# NADH-cytochrome b5 reductase (CYB5R3), Gallus gallus [A0A1L1RZM9]

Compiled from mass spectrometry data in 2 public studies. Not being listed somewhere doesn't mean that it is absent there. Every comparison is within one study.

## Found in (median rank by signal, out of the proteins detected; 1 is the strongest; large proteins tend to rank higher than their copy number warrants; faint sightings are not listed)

  DT40 cells  rank 540 of 6100 (1 study)
  liver  rank 530 of 1200 (1 study)
  skeletal muscle  rank 640 of 1000 (1 study)